## Cerebrospinal fluid proteins before and during nusinersen therapy in spinal muscular atrophy (human)

Nusinersen is an antisense oligonucleotide given by repeated intrathecal injection to people with spinal muscular atrophy. It promotes inclusion of exon 7 in SMN2 transcripts and so raises levels of SMN protein. Cerebrospinal fluid was sampled from patients before their first injection and again after at least six months of treatment, in each case just before a dose. The treated group also includes patients who were already on therapy when the study began.

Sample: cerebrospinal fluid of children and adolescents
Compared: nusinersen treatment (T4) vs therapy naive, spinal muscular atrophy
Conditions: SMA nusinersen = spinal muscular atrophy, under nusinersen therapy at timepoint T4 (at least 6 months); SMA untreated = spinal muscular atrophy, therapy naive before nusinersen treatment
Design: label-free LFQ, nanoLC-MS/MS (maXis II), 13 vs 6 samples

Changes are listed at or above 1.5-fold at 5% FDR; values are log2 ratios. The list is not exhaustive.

Of 570 proteins tested, 1 was higher and none lower in “SMA nusinersen” than in “SMA untreated”.

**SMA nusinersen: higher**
ALDOC Fructose-bisphosphate aldolase C	+0.6, q=0.006

Fructose-bisphosphate aldolase C, a glycolytic enzyme found mainly in astrocytes and Purkinje cells, passes the test and is higher during treatment. Untreated and treated samples partly come from the same patients, so the groups are not fully independent.